## CELE_Y47G6A.18 (Golgi phosphoprotein 3 homolog sauron), Caenorhabditis elegans

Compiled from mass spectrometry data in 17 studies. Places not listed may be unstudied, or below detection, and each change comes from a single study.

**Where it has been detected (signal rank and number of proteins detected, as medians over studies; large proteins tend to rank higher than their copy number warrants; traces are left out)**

whole organism  no. 1700 of 4500 (5 studies, 1100 to 2800)
intestine  no. 1200 of 2100 (1 study)
whole animal  no. 2000 of 5000 (3 studies, 2000 to 2100)
larva  no. 1600 of 3300 (1 study)
gonad  no. 1500 of 2500 (1 study)
whole body  no. 2400 of 5100 (4 studies, 1800 to 3200)
young adult  no. 2600 of 5200 (2 studies, 2500 to 2700)

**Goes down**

insoluble protein aggregates from Caenorhabditis elegans; day 6 vs day 0, wild type: 1.8x (n=3)

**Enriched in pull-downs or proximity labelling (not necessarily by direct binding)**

GFP-Trap pull-downs from Caenorhabditis elegans; GCN-1 pull-down vs N2 control: quantified only in GCN-1 IP (n=3)